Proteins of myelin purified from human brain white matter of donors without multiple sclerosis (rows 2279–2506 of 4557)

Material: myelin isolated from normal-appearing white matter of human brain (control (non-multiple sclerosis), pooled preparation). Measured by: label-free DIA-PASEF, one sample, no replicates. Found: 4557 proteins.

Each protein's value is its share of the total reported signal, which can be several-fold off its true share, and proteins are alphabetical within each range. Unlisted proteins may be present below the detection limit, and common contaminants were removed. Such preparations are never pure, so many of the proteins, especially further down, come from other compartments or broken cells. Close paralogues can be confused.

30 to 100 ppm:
* ABCE1 ATP-binding cassette sub-family E member 1	known location: cytoplasm and mitochondrion
* ABHD17B Alpha/beta hydrolase domain-containing protein 17B	known location: cell membrane and recycling endosome membrane
* ABI2 Abl interactor 2	known location: cytoplasm and nucleus
* ACACA Acetyl-CoA carboxylase 1	known location: cytoplasm and cytosol
* ACOT9 Acyl-coenzyme A thioesterase 9, mitochondrial	known location: mitochondrion
* ACTN2 Alpha-actinin-2	known location: cytoplasm and myofibril
* ADSL Adenylosuccinate lyase
* AKAP10 A-kinase anchor protein 10, mitochondrial	known location: mitochondrion and membrane
* ANKH Mineralization regulator ANKH	known location: cell membrane
* ARHGAP21 Rho GTPase-activating protein 21	known location: Golgi and cell junction
* ARHGEF18 Rho guanine nucleotide exchange factor 18	known location: cytoplasm and cytoskeleton
* ARMC1 Armadillo repeat-containing protein 1	known location: cytoplasm and mitochondrion
* ARMC8 Armadillo repeat-containing protein 8	known location: nucleus and cytoplasm
* ARSA Arylsulfatase A	known location: endoplasmic reticulum and lysosome
* ATAD1 Outer mitochondrial transmembrane helix translocase	known location: mitochondrion and peroxisome
* ATG4C Cysteine protease ATG4C	known location: cytoplasm
* ATP6AP1 V-type proton ATPase subunit S1	known location: endoplasmic reticulum and cytoplasmic vesicle
* ATP6V1G1 V-type proton ATPase subunit G 1	known location: apical cell membrane
* ATXN10 Ataxin-10	known location: cytoplasm and perinuclear region
* AVL9 Late secretory pathway protein AVL9 homolog	known location: recycling endosome and membrane
* BCAS3 BCAS3 microtubule associated cell migration factor	known location: nucleus and cytoplasm
* BLVRA Biliverdin reductase A	known location: cytoplasm and cytosol
* BMERB1 bMERB domain-containing protein 1
* BRAF Serine/threonine-protein kinase B-raf	known location: nucleus and cytoplasm
* BSN Protein bassoon	known location: cytoplasm and presynaptic active zone
* C18orf32 UPF0729 protein C18orf32	known location: endoplasmic reticulum and lipid droplet
* C3 Complement C3	known location: secreted and cell surface
* CAPNS1 Calpain small subunit 1	known location: cytoplasm and cell membrane
* CARS1 Cysteine--tRNA ligase, cytoplasmic	known location: cytoplasm
* CCDC127 Coiled-coil domain-containing protein 127
* CD55 Complement decay-accelerating factor	known location: cell membrane and secreted
* CDC37 Hsp90 co-chaperone Cdc37	known location: cytoplasm
* CHN2 Beta-chimaerin	known location: membrane
* CIAPIN1 Anamorsin	known location: cytoplasm and nucleus
* CIB1 Calcium and integrin-binding protein 1	known location: membrane and cell membrane
* CLGN Calmegin	known location: endoplasmic reticulum
* CLIP3 CAP-Gly domain-containing linker protein 3	known location: cell membrane and cytoplasm
* CNRIP1 CB1 cannabinoid receptor-interacting protein 1
* COX20 Cytochrome c oxidase assembly protein COX20, mitochondrial	known location: mitochondrion
* CPEB3 Cytoplasmic polyadenylation element-binding protein 3	known location: cytoplasm and nucleus
* CPT1A Carnitine O-palmitoyltransferase 1, liver isoform	known location: mitochondrion
* CTNND2 Catenin delta-2	known location: nucleus and cell junction
* CTPS2 CTP synthase 2
* CXADR Coxsackievirus and adenovirus receptor	known location: cell membrane and basolateral cell membrane
* DAAM1 Disheveled-associated activator of morphogenesis 1	known location: cytoplasm and cytoskeleton
* DBN1 Drebrin	known location: cytoplasm and cell projection
* DCAF7 DDB1- and CUL4-associated factor 7	known location: cytoplasm and nucleus
* DCTD Deoxycytidylate deaminase
* DCTN5 Dynactin subunit 5	known location: cytoplasm and cytoskeleton
* DCTN6 Dynactin subunit 6	known location: cytoplasm and cytoskeleton
* DCUN1D1 DCN1-like protein 1	known location: nucleus and cytoplasm
* DGKE Diacylglycerol kinase epsilon	known location: membrane and cytoplasm
* DIRAS1 GTP-binding protein Di-Ras1	known location: cell membrane
* DMTN Dematin	known location: cytoplasm and cytosol
* DPY19L1 Protein C-mannosyl-transferase DPY19L1	known location: endoplasmic reticulum
* DYSF Dysferlin	known location: cell membrane and sarcolemma
* ECI2 Enoyl-CoA delta isomerase 2	known location: mitochondrion and peroxisome
* EEF1D Elongation factor 1-delta	known location: nucleus
* EEIG1 Early estrogen-induced gene 1 protein	known location: nucleus and cytoplasm
* EIPR1 EARP and GARP complex-interacting protein 1	known location: Golgi
* EMC8 ER membrane protein complex subunit 8	known location: endoplasmic reticulum
* EML3 Echinoderm microtubule-associated protein-like 3	known location: cytoplasm and cytoskeleton
* ERAP1 Endoplasmic reticulum aminopeptidase 1	known location: endoplasmic reticulum
* ERLEC1 Endoplasmic reticulum lectin 1	known location: endoplasmic reticulum
* EVI5L EVI5-like protein
* EXOC1 Exocyst complex component 1	known location: midbody and midbody ring
* FAM120C Constitutive coactivator of PPAR-gamma-like protein 2
* FAR1 Fatty acyl-CoA reductase 1	known location: peroxisome
* FARSA Phenylalanine--tRNA ligase alpha subunit	known location: cytoplasm
* FRK Tyrosine-protein kinase FRK	known location: cytoplasm and nucleus
* GBE1 1,4-alpha-glucan-branching enzyme
* GCN1 Stalled ribosome sensor GCN1	known location: cytoplasm
* GFUS GDP-L-fucose synthase
* GHITM Growth hormone-inducible transmembrane protein	known location: mitochondrion
* GIT1 ARF GTPase-activating protein GIT1	known location: cytoplasm and synapse
* GLRX5 Glutaredoxin-related protein 5, mitochondrial	known location: mitochondrion
* GMPPB Mannose-1-phosphate guanylyltransferase catalytic subunit beta	known location: cytoplasm
* GMPR2 GMP reductase 2
* GNB4 Guanine nucleotide-binding protein subunit beta-4
* GNG4 Guanine nucleotide-binding protein G(I)/G(S)/G(O) subunit gamma-4	known location: cell membrane
* GNPAT Dihydroxyacetone phosphate acyltransferase	known location: peroxisome
* GPAA1 GPI-anchor transamidase component GPAA1	known location: endoplasmic reticulum
* GPR89A/GPR89B Golgi pH regulator A	known location: Golgi
* GRB2 Growth factor receptor-bound protein 2	known location: nucleus and cytoplasm
* GRSF1 G-rich sequence factor 1	known location: mitochondrion and cytoplasm
* GSTM2 Glutathione S-transferase Mu 2	known location: cytoplasm
* GUCY1B1 Guanylate cyclase soluble subunit beta-1	known location: cytoplasm
* HECTD4 Probable E3 ubiquitin-protein ligase HECTD4	known location: membrane
* HGS Hepatocyte growth factor-regulated tyrosine kinase substrate	known location: cytoplasm and early endosome membrane
* HINT1 Adenosine 5'-monophosphoramidase HINT1	known location: cytoplasm and nucleus
* HM13 Signal peptide peptidase	known location: endoplasmic reticulum and membrane
* HNRNPD Heterogeneous nuclear ribonucleoprotein D0	known location: nucleus and cytoplasm
* HNRNPM Heterogeneous nuclear ribonucleoprotein M	known location: nucleus and nucleolus
* IFIT1 Antiviral innate immune response effector IFIT1	known location: cytoplasm
* INSR Insulin receptor	known location: cell membrane and late endosome
* JAKMIP3 Janus kinase and microtubule-interacting protein 3	known location: Golgi
* JMY Junction-mediating and -regulatory protein	known location: nucleus and cytoplasmic vesicle
* JUP Junction plakoglobin	known location: cell junction and adherens junction
* KCTD21 BTB/POZ domain-containing protein KCTD21
* KIF3A Kinesin-like protein KIF3A	known location: cytoplasm and cytoskeleton
* KLHL4 Kelch-like protein 4	known location: cytoplasm and cytoskeleton
* L3HYPDH Trans-3-hydroxy-L-proline dehydratase
* LDAH Lipid droplet-associated hydrolase	known location: lipid droplet and endoplasmic reticulum
* LTA4H Leukotriene A-4 hydrolase	known location: cytoplasm
* LUZP1 Leucine zipper protein 1	known location: cytoplasm and cytoskeleton
* MARK1 Serine/threonine-protein kinase MARK1	known location: cell membrane and cytoplasm
* ME1 NADP-dependent malic enzyme	known location: cytoplasm
* METAP2 Methionine aminopeptidase 2	known location: cytoplasm
* MON1A Vacuolar fusion protein MON1 homolog A
* MROH1 Maestro heat-like repeat-containing protein family member 1	known location: lysosome
* MT3 Metallothionein-3
* MTAP S-methyl-5'-thioadenosine phosphorylase	known location: cytoplasm and nucleus
* MTMR9 Myotubularin-related protein 9	known location: cytoplasm and cell projection
* MYDGF Myeloid-derived growth factor	known location: secreted and endoplasmic reticulum
* NACA Nascent polypeptide-associated complex subunit alpha, muscle-specific form	known location: cytoplasm and nucleus
* NAE1 NEDD8-activating enzyme E1 regulatory subunit	known location: cell membrane
* NAPRT Nicotinate phosphoribosyltransferase	known location: cytoplasm and cytosol
* NARS1 Asparagine--tRNA ligase, cytoplasmic	known location: cytoplasm
* NCLN BOS complex subunit NCLN	known location: endoplasmic reticulum
* NENF Neudesin	known location: secreted and extracellular space
* NME7 Nucleoside diphosphate kinase homolog 7	known location: cytoplasm and cytoskeleton
* NOMO1 BOS complex subunit NOMO1	known location: endoplasmic reticulum
* NPLOC4 Nuclear protein localization protein 4 homolog	known location: cytoplasm and cytosol
* NRCAM Neuronal cell adhesion molecule	known location: cell membrane and cell projection
* NTMT1 N-terminal Xaa-Pro-Lys N-methyltransferase 1	known location: nucleus
* NUDT3 Diphosphoinositol polyphosphate phosphohydrolase 1	known location: cytoplasm and nucleus
* NUDT4 Diphosphoinositol polyphosphate phosphohydrolase 2	known location: cytoplasm
* OCRL Inositol polyphosphate 5-phosphatase OCRL	known location: cytoplasmic vesicle and phagosome membrane
* OGT UDP-N-acetylglucosamine--peptide N-acetylglucosaminyltransferase 110 kDa subunit	known location: nucleus and cytoplasm
* OPLAH 5-oxoprolinase	known location: cytoplasm and cytosol
* OSBPL3 Oxysterol-binding protein-related protein 3	known location: endoplasmic reticulum and cytoplasm
* OSBPL8 Oxysterol-binding protein-related protein 8	known location: endoplasmic reticulum and nucleus
* PACSIN2 Protein kinase C and casein kinase substrate in neurons protein 2	known location: cytoplasm and cytoskeleton
* PAFAH1B3 Platelet-activating factor acetylhydrolase IB subunit alpha1	known location: cytoplasm
* PARP1 Poly [ADP-ribose] polymerase 1	known location: chromosome and nucleus
* PDPK1 3-phosphoinositide-dependent protein kinase 1	known location: cytoplasm and nucleus
* PHF24 PHD finger protein 24
* PIK3C2A Phosphatidylinositol 4-phosphate 3-kinase C2 domain-containing subunit alpha	known location: cell membrane and cytoplasmic vesicle
* PIP5K1A Phosphatidylinositol 4-phosphate 5-kinase type-1 alpha	known location: cell membrane and cytoplasm
* PITRM1 Presequence protease, mitochondrial	known location: mitochondrion
* PLCB3 1-phosphatidylinositol 4,5-bisphosphate phosphodiesterase beta-3	known location: cytoplasm and membrane
* PLCD1 1-phosphatidylinositol 4,5-bisphosphate phosphodiesterase delta-1
* PLCG1 1-phosphatidylinositol 4,5-bisphosphate phosphodiesterase gamma-1	known location: cell projection and lamellipodium
* PLXNB1 Plexin-B1	known location: cell membrane and secreted
* PPM1B Protein phosphatase 1B	known location: cytoplasm and cytosol
* PPME1 Protein phosphatase methylesterase 1
* PPP1CC Serine/threonine-protein phosphatase PP1-gamma catalytic subunit	known location: cytoplasm and nucleus
* PPP2R2C Serine/threonine-protein phosphatase 2A 55 kDa regulatory subunit B gamma isoform
* PREPL Prolyl endopeptidase-like	known location: cytoplasm and cytosol
* PRKCI Protein kinase C iota type	known location: cytoplasm and membrane
* PRMT1 Protein arginine N-methyltransferase 1	known location: nucleus and nucleoplasm
* PRPSAP1 Phosphoribosyl pyrophosphate synthase-associated protein 1
* PRXL2B Prostamide/prostaglandin F synthase	known location: cytoplasm and cytosol
* PSEN1 Presenilin-1	known location: endoplasmic reticulum and Golgi
* PSMD9 26S proteasome non-ATPase regulatory subunit 9
* PTDSS2 Phosphatidylserine synthase 2	known location: endoplasmic reticulum
* PTMA Prothymosin alpha	known location: nucleus
* PTPRZ1 Receptor-type tyrosine-protein phosphatase zeta	known location: cell membrane and secreted
* QPCTL Glutaminyl-peptide cyclotransferase-like protein	known location: Golgi
* RAB24 Ras-related protein Rab-24	known location: cytoplasm and cytosol
* RANBP6 Ran-binding protein 6	known location: cytoplasm and nucleus
* RAP1GAP2 Rap1 GTPase-activating protein 2	known location: cytoplasm and perinuclear region
* RAPGEF2 Rap guanine nucleotide exchange factor 2	known location: cytoplasm and perinuclear region
* RASA2 Ras GTPase-activating protein 2	known location: cytoplasm and perinuclear region
* RDH14 Retinol dehydrogenase 14
* RELA Transcription factor p65	known location: nucleus and cytoplasm
* RETREG1 Reticulophagy regulator 1	known location: Golgi and endoplasmic reticulum
* RETREG3 Reticulophagy regulator 3	known location: endoplasmic reticulum
* RIDA 2-iminobutanoate/2-iminopropanoate deaminase	known location: cytoplasm and nucleus
* RMC1 Regulator of MON1-CCZ1 complex	known location: lysosome and late endosome membrane
* RNPEP Aminopeptidase B	known location: secreted
* RPS23 Small ribosomal subunit protein uS12	known location: cytoplasm and cytosol
* RPS24 Small ribosomal subunit protein eS24	known location: cytoplasm and nucleus
* RPS28 Small ribosomal subunit protein eS28	known location: cytoplasm and cytosol
* RPS7 Small ribosomal subunit protein eS7	known location: cytoplasm and cytoskeleton
* RUSF1 RUS family member 1	known location: membrane
* S100A8 Protein S100-A8	known location: secreted and cytoplasm
* SCP2 Sterol carrier protein 2	known location: peroxisome and cytoplasm
* SCYL1 N-terminal kinase-like protein	known location: cytoplasm and cytoskeleton
* SEH1L Nucleoporin SEH1	known location: chromosome and centromere
* SELENOF Selenoprotein F	known location: endoplasmic reticulum
* SERPINH1 Serpin H1	known location: endoplasmic reticulum
* SET Protein SET	known location: cytoplasm and cytosol
* SGK2 Serine/threonine-protein kinase Sgk2	known location: cytoplasm and nucleus
* SLC14A1 Urea transporter 1	known location: cell membrane and basolateral cell membrane
* SLC16A1 Monocarboxylate transporter 1	known location: cell membrane and basolateral cell membrane
* SLC6A17 Sodium-dependent neutral amino acid transporter SLC6A17	known location: cytoplasmic vesicle and secretory vesicle
* SNAP29 Synaptosomal-associated protein 29	known location: cytoplasm and Golgi
* SNX24 Sorting nexin-24	known location: cytoplasmic vesicle membrane
* SNX5 Sorting nexin-5	known location: endosome and early endosome
* SOS2 Son of sevenless homolog 2
* SRPRB Signal recognition particle receptor subunit beta	known location: endoplasmic reticulum
* STK4 Serine/threonine-protein kinase 4	known location: cytoplasm and nucleus
* STRN3 Striatin-3	known location: cytoplasm and membrane
* STX5 Syntaxin-5	known location: endoplasmic reticulum and Golgi
* SUMF2 Inactive C-alpha-formylglycine-generating enzyme 2	known location: endoplasmic reticulum
* SURF4 Surfeit locus protein 4	known location: endoplasmic reticulum and Golgi
* SYNJ2BP Synaptojanin-2-binding protein	known location: mitochondrion
* TANC2 Protein TANC2	known location: cell projection and dendritic spine
* TAOK3 Serine/threonine-protein kinase TAO3	known location: cytoplasm and cell membrane
* TLN1 Talin-1	known location: cell projection and ruffle membrane
* TM7SF2 Delta(14)-sterol reductase TM7SF2	known location: microsome membrane and endoplasmic reticulum
* TMEM106B Transmembrane protein 106B	known location: late endosome membrane and lysosome
* TMEM245 Transmembrane protein 245	known location: membrane
* TMEM9B Transmembrane protein 9B	known location: lysosome and early endosome membrane
* TOMM40 Mitochondrial import receptor subunit TOM40 homolog	known location: mitochondrion
* TRIM9 E3 ubiquitin-protein ligase TRIM9	known location: cytoplasm and cell projection
* TSNAX Translin-associated protein X	known location: cytoplasm and perinuclear region
* TXNDC17 Thioredoxin domain-containing protein 17	known location: cytoplasm
* TXNRD2 Thioredoxin reductase 2, mitochondrial	known location: mitochondrion
* UBA3 NEDD8-activating enzyme E1 catalytic subunit
* UBE2D1/UBE2D4 Ubiquitin-conjugating enzyme E2 D1	known location: cytoplasm
* UBE4B Ubiquitin conjugation factor E4 B	known location: cytoplasm and nucleus
* UPF2 Regulator of nonsense transcripts 2	known location: cytoplasm and perinuclear region
* UQCC1 Ubiquinol-cytochrome c reductase complex assembly factor 1	known location: mitochondrion and cytoplasmic vesicle
* USP7 Ubiquitin carboxyl-terminal hydrolase 7	known location: nucleus and cytoplasm
* VAMP7 Vesicle-associated membrane protein 7	known location: cytoplasmic vesicle and secretory vesicle membrane
* VCAN Versican core protein	known location: secreted and extracellular space
* VKORC1L1 Vitamin K epoxide reductase complex subunit 1-like protein 1	known location: endoplasmic reticulum
* VMP1 Vacuole membrane protein 1	known location: endoplasmic reticulum and cell membrane
* VPS26B Vacuolar protein sorting-associated protein 26B	known location: cytoplasm and membrane
* VPS52 Vacuolar protein sorting-associated protein 52 homolog	known location: Golgi and endosome membrane
* WBP2 WW domain-binding protein 2	known location: cytoplasm and nucleus
* WDR41 WD repeat-containing protein 41	known location: cytoplasm
* XPO4 Exportin-4	known location: cytoplasm and nucleus
* YIPF5 Protein YIPF5	known location: endoplasmic reticulum and Golgi
* ZDHHC9 Palmitoyltransferase ZDHHC9	known location: endoplasmic reticulum and Golgi
* ZZEF1 Zinc finger ZZ-type and EF-hand domain-containing protein 1